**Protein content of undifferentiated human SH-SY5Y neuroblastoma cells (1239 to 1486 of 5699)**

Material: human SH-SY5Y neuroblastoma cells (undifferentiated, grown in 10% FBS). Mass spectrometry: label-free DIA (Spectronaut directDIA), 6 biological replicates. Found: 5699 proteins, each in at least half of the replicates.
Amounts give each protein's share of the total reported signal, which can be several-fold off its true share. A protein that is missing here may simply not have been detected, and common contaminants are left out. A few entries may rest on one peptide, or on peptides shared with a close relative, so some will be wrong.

CPSF3 (Cleavage and polyadenylation specificity factor subunit 3): 130 ppm; DTYMK (Thymidylate kinase): 130 ppm; USP9X (Ubiquitin carboxyl-terminal hydrolase 9X): 130 ppm; ALDH6A1 (Methylmalonate-semialdehyde/malonate-semialdehyde dehydrogenase [acylating], mitochondrial): 130 ppm; NRDC (Nardilysin): 130 ppm; LIMCH1 (LIM and calponin homology domains-containing protein 1): 130 ppm; HGS (Hepatocyte growth factor-regulated tyrosine kinase substrate): 130 ppm; CHMP4B (Charged multivesicular body protein 4b): 130 ppm; ACADVL (Very long-chain specific acyl-CoA dehydrogenase, mitochondrial): 130 ppm; MRPL17 (Large ribosomal subunit protein bL17m): 130 ppm; SCAMP3 (Secretory carrier-associated membrane protein 3): 130 ppm; TSR1 (Pre-rRNA-processing protein TSR1 homolog): 130 ppm; EHD4 (EH domain-containing protein 4): 130 ppm; SMS (Spermine synthase): 130 ppm; ITGB1 (Integrin beta-1): 130 ppm; NOP58 (Nucleolar protein 58): 130 ppm; PTPN2 (Tyrosine-protein phosphatase non-receptor type 2): 130 ppm; CEBPZ (CCAAT/enhancer-binding protein zeta): 130 ppm; UFD1 (Ubiquitin recognition factor in ER-associated degradation protein 1): 130 ppm; PLOD1 (Procollagen-lysine,2-oxoglutarate 5-dioxygenase 1): 130 ppm; HINT2 (Adenosine 5'-monophosphoramidase HINT2): 130 ppm; AP1G1 (AP-1 complex subunit gamma-1): 130 ppm.
DCTPP1 (dCTP pyrophosphatase 1): 130 ppm; USP7 (Ubiquitin carboxyl-terminal hydrolase 7): 130 ppm; CRYZ (Quinone oxidoreductase): 130 ppm; ARL2 (ADP-ribosylation factor-like protein 2): 130 ppm; PURB (Transcriptional regulator protein Pur-beta): 130 ppm; FTH1 (Ferritin heavy chain): 130 ppm; MRPL13 (Large ribosomal subunit protein uL13m): 130 ppm; CLPP (ATP-dependent Clp protease proteolytic subunit, mitochondrial): 130 ppm; TTC1 (Tetratricopeptide repeat protein 1): 130 ppm; NDUFS3 (NADH dehydrogenase [ubiquinone] iron-sulfur protein 3, mitochondrial): 130 ppm; TST (Thiosulfate sulfurtransferase): 130 ppm; ATP5PD (ATP synthase peripheral stalk subunit d, mitochondrial): 130 ppm; MRPL49 (Large ribosomal subunit protein mL49): 130 ppm; CHRD (Chordin): 130 ppm; TRIP13 (Pachytene checkpoint protein 2 homolog): 130 ppm; BAX (Apoptosis regulator BAX): 130 ppm; CNBP (CCHC-type zinc finger nucleic acid binding protein): 130 ppm; DDAH1 (N(G),N(G)-dimethylarginine dimethylaminohydrolase 1): 130 ppm; RBM8A (RNA-binding protein 8A): 130 ppm; SRP72 (Signal recognition particle subunit SRP72): 130 ppm; MTREX (Exosome RNA helicase MTR4): 130 ppm; TLN2 (Talin-2): 130 ppm.
ZNF326 (DBIRD complex subunit ZNF326): 130 ppm; LSS (Lanosterol synthase): 130 ppm; UBE2O ((E3-independent) E2 ubiquitin-conjugating enzyme): 130 ppm; RAE1 (mRNA export factor RAE1): 130 ppm; CSTF3 (Cleavage stimulation factor subunit 3): 130 ppm; C12orf57 (Protein C10): 130 ppm; NUP214 (Nuclear pore complex protein Nup214): 130 ppm; SF3B5 (Splicing factor 3B subunit 5): 130 ppm; EIF5B (Eukaryotic translation initiation factor 5B): 130 ppm; ATP5F1C (ATP synthase F(1) complex subunit gamma, mitochondrial): 130 ppm; CARM1 (Histone-arginine methyltransferase CARM1): 130 ppm; ARID1A (AT-rich interactive domain-containing protein 1A): 130 ppm; PPP3CB (Serine/threonine-protein phosphatase 2B catalytic subunit beta isoform): 130 ppm; RFC4 (Replication factor C subunit 4): 130 ppm; MRPL37 (Large ribosomal subunit protein mL37): 130 ppm; CAPN1 (Calpain-1 catalytic subunit): 130 ppm; CORO1A (Coronin-1A): 130 ppm; CMC2 (COX assembly mitochondrial protein 2 homolog): 130 ppm; CAT (Catalase): 130 ppm; SMARCB1 (SWI/SNF-related matrix-associated actin-dependent regulator of chromatin subfamily B member 1): 130 ppm; EXOSC4 (Exosome complex component RRP41): 130 ppm; CHGA (Chromogranin-A): 130 ppm.
GNL1 (Guanine nucleotide-binding protein-like 1): 120 ppm; CLPB (Mitochondrial disaggregase): 120 ppm; PCOLCE (Procollagen C-endopeptidase enhancer 1): 120 ppm; DAP (Death-associated protein 1): 120 ppm; PNN (Pinin): 120 ppm; RPS15 (Small ribosomal subunit protein uS19): 120 ppm; PDLIM7 (PDZ and LIM domain protein 7): 120 ppm; A0A1W2PNV4 (Actin-related protein 2/3 complex subunit 1A): 120 ppm; NDUFA4 (Cytochrome c oxidase subunit NDUFA4): 120 ppm; RAB3A (Ras-related protein Rab-3A): 120 ppm; POLR2K (DNA-directed RNA polymerases I, II, and III subunit RPABC4): 120 ppm; PLPBP (Pyridoxal phosphate homeostasis protein): 120 ppm; BTF3 (Transcription factor BTF3): 120 ppm; AP2A1 (AP-2 complex subunit alpha-1): 120 ppm; PSME2 (Proteasome activator complex subunit 2): 120 ppm; AKR1A1 (Aldo-keto reductase family 1 member A1): 120 ppm; UBE2Z (Ubiquitin-conjugating enzyme E2 Z): 120 ppm; LSM4 (U6 snRNA-associated Sm-like protein LSm4): 120 ppm; MAX (Protein max): 120 ppm; PPID (Peptidyl-prolyl cis-trans isomerase D): 120 ppm; NDUFS8 (NADH dehydrogenase [ubiquinone] iron-sulfur protein 8, mitochondrial): 120 ppm; LSM12 (Protein LSM12): 120 ppm.
VAV2 (Guanine nucleotide exchange factor VAV2): 120 ppm; SRP68 (Signal recognition particle subunit SRP68): 120 ppm; PABPN1 (Polyadenylate-binding protein 2): 120 ppm; PPP2R5E (Serine/threonine-protein phosphatase 2A 56 kDa regulatory subunit epsilon isoform): 120 ppm; CTNND1 (Catenin delta-1): 120 ppm; ATXN7L3B (Ataxin-7-like protein 3B): 120 ppm; PPME1 (Protein phosphatase methylesterase 1): 120 ppm; ELAVL3 (ELAV-like protein 3): 120 ppm; SSBP3 (Single-stranded DNA-binding protein 3): 120 ppm; PPP4R1 (Serine/threonine-protein phosphatase 4 regulatory subunit 1): 120 ppm; BPNT1 (3'(2'),5'-bisphosphate nucleotidase 1): 120 ppm; PLAA (Phospholipase A-2-activating protein): 120 ppm; UBLCP1 (Ubiquitin-like domain-containing CTD phosphatase 1): 120 ppm; CSTF1 (Cleavage stimulation factor subunit 1): 120 ppm; ANXA7 (Annexin A7): 120 ppm; ARPC1A (Actin-related protein 2/3 complex subunit 1A): 120 ppm; CTR9 (RNA polymerase-associated protein CTR9 homolog): 120 ppm; SH3BGRL3 (SH3 domain-binding glutamic acid-rich-like protein 3): 120 ppm; IRF2BP2 (Interferon regulatory factor 2-binding protein 2): 120 ppm; CSK (Tyrosine-protein kinase CSK): 120 ppm; SRRM1 (Serine/arginine repetitive matrix protein 1): 120 ppm; NUP43 (Nucleoporin Nup43): 120 ppm.
CTBP2 (C-terminal-binding protein 2): 120 ppm; MSI2 (RNA-binding protein Musashi homolog 2): 120 ppm; RRP1B (Ribosomal RNA processing protein 1 homolog B): 120 ppm; UBE2D1/UBE2D4 (Ubiquitin-conjugating enzyme E2 D1): 120 ppm; NDUFB10 (NADH dehydrogenase [ubiquinone] 1 beta subcomplex subunit 10): 120 ppm; OCIAD1 (OCIA domain-containing protein 1): 120 ppm; CTNNB1 (Catenin beta-1): 120 ppm; RPL39/RPL39P5 (Large ribosomal subunit protein eL39): 120 ppm; PLS3 (Plastin-3): 120 ppm; SAAL1 (Protein SAAL1): 120 ppm; NCBP3 (Nuclear cap-binding protein subunit 3): 120 ppm; FAHD1 (Oxaloacetate tautomerase FAHD1, mitochondrial): 120 ppm; ADI1 (Acireductone dioxygenase): 120 ppm; HSBP1 (Heat shock factor-binding protein 1): 120 ppm; SEH1L (Nucleoporin SEH1): 120 ppm; PTK7 (Inactive tyrosine-protein kinase 7): 120 ppm; ADSL (Adenylosuccinate lyase): 120 ppm; CPD (Carboxypeptidase D): 120 ppm; RANBP3 (Ran-binding protein 3): 120 ppm; TRMT10C (tRNA methyltransferase 10 homolog C): 120 ppm; NPC2 (NPC intracellular cholesterol transporter 2): 120 ppm; POTEF (POTE ankyrin domain family member F): 120 ppm.
TSSC4 (U5 small nuclear ribonucleoprotein TSSC4): 120 ppm; POLDIP2 (Polymerase delta-interacting protein 2): 120 ppm; SF3B6 (Splicing factor 3B subunit 6): 120 ppm; MAP2K2 (Dual specificity mitogen-activated protein kinase kinase 2): 120 ppm; UGP2 (UTP--glucose-1-phosphate uridylyltransferase): 120 ppm; NLN (Neurolysin, mitochondrial): 120 ppm; WBP11 (WW domain-binding protein 11): 120 ppm; PREP (Prolyl endopeptidase): 120 ppm; SOD2 (Superoxide dismutase [Mn], mitochondrial): 120 ppm; CEP170 (Centrosomal protein of 170 kDa): 120 ppm; LLGL1 (Lethal(2) giant larvae protein homolog 1): 120 ppm; SUGT1 (Protein SGT1 homolog): 120 ppm; RAB14 (Ras-related protein Rab-14): 120 ppm; SEPHS1 (Selenide, water dikinase 1): 120 ppm; AIP (AH receptor-interacting protein): 120 ppm; SMC4 (Structural maintenance of chromosomes protein 4): 120 ppm; DNAJC9 (DnaJ homolog subfamily C member 9): 110 ppm; LAS1L (Ribosomal biogenesis protein LAS1L): 110 ppm; TXNL4A (Thioredoxin-like protein 4A): 110 ppm; OGDH (2-oxoglutarate dehydrogenase complex component E1): 110 ppm; MAGED2 (Melanoma-associated antigen D2): 110 ppm; SF3A2 (Splicing factor 3A subunit 2): 110 ppm.
KPNA3 (Importin subunit alpha-4): 110 ppm; ACOX1 (Peroxisomal acyl-coenzyme A oxidase 1): 110 ppm; DARS2 (Aspartate--tRNA ligase, mitochondrial): 110 ppm; CHERP (Calcium homeostasis endoplasmic reticulum protein): 110 ppm; SLC3A2 (Amino acid transporter heavy chain SLC3A2): 110 ppm; ZNF428 (Zinc finger protein 428): 110 ppm; PPA2 (Inorganic pyrophosphatase 2, mitochondrial): 110 ppm; SKIC8 (Superkiller complex protein 8): 110 ppm; SEC23IP (SEC23-interacting protein): 110 ppm; MRPS23 (Small ribosomal subunit protein mS23): 110 ppm; ADGRL2 (Adhesion G protein-coupled receptor L2): 110 ppm; PLCG1 (1-phosphatidylinositol 4,5-bisphosphate phosphodiesterase gamma-1): 110 ppm; RRM2 (Ribonucleoside-diphosphate reductase subunit M2): 110 ppm; COPS5 (COP9 signalosome complex subunit 5): 110 ppm; ATP6V1H (V-type proton ATPase subunit H): 110 ppm; RALB (Ras-related protein Ral-B): 110 ppm; COPE (Coatomer subunit epsilon): 110 ppm; DKC1 (H/ACA ribonucleoprotein complex subunit DKC1): 110 ppm; ATP5MK (ATP synthase F(0) complex subunit k, mitochondrial): 110 ppm; SCAMP4 (Secretory carrier-associated membrane protein 4): 110 ppm; RAP1GDS1 (Rap1 GTPase-GDP dissociation stimulator 1): 110 ppm; FOXRED1 (FAD-dependent oxidoreductase domain-containing protein 1): 110 ppm.
SDHB (Succinate dehydrogenase [ubiquinone] iron-sulfur subunit, mitochondrial): 110 ppm; DPM1 (Dolichol-phosphate mannosyltransferase subunit 1): 110 ppm; CTSC (Dipeptidyl peptidase 1): 110 ppm; FKBP3 (Peptidyl-prolyl cis-trans isomerase FKBP3): 110 ppm; GEMIN6 (Gem-associated protein 6): 110 ppm; SLC2A1 (Solute carrier family 2, facilitated glucose transporter member 1): 110 ppm; TTLL12 (Tubulin--tyrosine ligase-like protein 12): 110 ppm; GSS (Glutathione synthetase): 110 ppm; BCL7B (B-cell CLL/lymphoma 7 protein family member B): 110 ppm; CTNNBL1 (Beta-catenin-like protein 1): 110 ppm; FSD1 (Fibronectin type III and SPRY domain-containing protein 1): 110 ppm; ARL8A (ADP-ribosylation factor-like protein 8A): 110 ppm; CYB5A (Cytochrome b5): 110 ppm; DDHD2 (Triacylglycerol hydrolase DDHD2): 110 ppm; EBNA1BP2 (Probable rRNA-processing protein EBP2): 110 ppm; AKT1 (RAC-alpha serine/threonine-protein kinase): 110 ppm; NUDCD2 (NudC domain-containing protein 2): 110 ppm; COL1A1 (Collagen alpha-1(I) chain): 110 ppm; PCK2 (Phosphoenolpyruvate carboxykinase [GTP], mitochondrial): 110 ppm; HARS2 (Histidine--tRNA ligase, mitochondrial): 110 ppm; ACADSB (Short/branched chain specific acyl-CoA dehydrogenase, mitochondrial): 110 ppm; LAMTOR5 (Ragulator complex protein LAMTOR5): 110 ppm.
GFUS (GDP-L-fucose synthase): 110 ppm; XPO7 (Exportin-7): 110 ppm; PTPRB (Receptor-type tyrosine-protein phosphatase beta): 110 ppm; PMPCA (Mitochondrial-processing peptidase subunit alpha): 110 ppm; PRKAR2A (cAMP-dependent protein kinase type II-alpha regulatory subunit): 110 ppm; PPIL3 (Peptidyl-prolyl cis-trans isomerase-like 3): 110 ppm; EDC4 (Enhancer of mRNA-decapping protein 4): 110 ppm; PSMF1 (Proteasome inhibitor PI31 subunit): 110 ppm; PHPT1 (14 kDa phosphohistidine phosphatase): 110 ppm; SYNPO2 (Synaptopodin-2): 110 ppm; COA6 (Cytochrome c oxidase assembly factor 6 homolog): 110 ppm; EEF1E1 (Eukaryotic translation elongation factor 1 epsilon-1): 110 ppm; NCAPH (Condensin complex subunit 2): 110 ppm; CSRP2 (Cysteine and glycine-rich protein 2): 110 ppm; RBFOX2 (RNA binding protein fox-1 homolog 2): 110 ppm; YTHDF2 (YTH domain-containing family protein 2): 110 ppm; RRM1 (Ribonucleoside-diphosphate reductase large subunit): 110 ppm; ATXN2L (Ataxin-2-like protein): 110 ppm; CHD4 (Chromodomain-helicase-DNA-binding protein 4): 110 ppm; AP2A2 (AP-2 complex subunit alpha-2): 110 ppm; PSIP1 (PC4 and SFRS1-interacting protein): 110 ppm; POLR2F (DNA-directed RNA polymerases I, II, and III subunit RPABC2): 110 ppm.
SEPTIN6 (Septin-6): 110 ppm; ARHGEF1 (Rho guanine nucleotide exchange factor 1): 110 ppm; TLE3 (Transducin-like enhancer protein 3): 110 ppm; SYPL1 (Synaptophysin-like protein 1): 110 ppm; LAMP2 (Lysosome-associated membrane glycoprotein 2): 110 ppm; LAMP1 (Lysosome-associated membrane glycoprotein 1): 110 ppm; ACP2 (Lysosomal acid phosphatase): 110 ppm; HEATR1 (HEAT repeat-containing protein 1): 110 ppm; PRKRA (Interferon-inducible double-stranded RNA-dependent protein kinase activator A): 100 ppm; SUPT6H (Transcription elongation factor SPT6): 100 ppm; THYN1 (Thymocyte nuclear protein 1): 100 ppm; GPX1 (Glutathione peroxidase 1): 100 ppm; MRE11 (Double-strand break repair protein MRE11): 100 ppm; TMED7 (Transmembrane emp24 domain-containing protein 7): 100 ppm; DPH5 (Diphthine methyl ester synthase): 100 ppm; NPLOC4 (Nuclear protein localization protein 4 homolog): 100 ppm; ENDOG (Endonuclease G, mitochondrial): 100 ppm; PROX1 (Prospero homeobox protein 1): 100 ppm; CHLSN (Protein cholesin): 100 ppm; ADISSP (Adipose-secreted signaling protein): 100 ppm; SMARCA5 (SWI/SNF-related matrix-associated actin-dependent regulator of chromatin subfamily A member 5): 100 ppm; WDR5B (WD repeat-containing protein 5B): 100 ppm.
ANK1 (Ankyrin-1): 100 ppm; MRPL38 (Large ribosomal subunit protein mL38): 100 ppm; SLC25A22 (Mitochondrial glutamate carrier 1): 100 ppm; CNOT2 (CCR4-NOT transcription complex subunit 2): 100 ppm; BDH2 (Dehydrogenase/reductase SDR family member 6): 100 ppm; COPS6 (COP9 signalosome complex subunit 6): 100 ppm.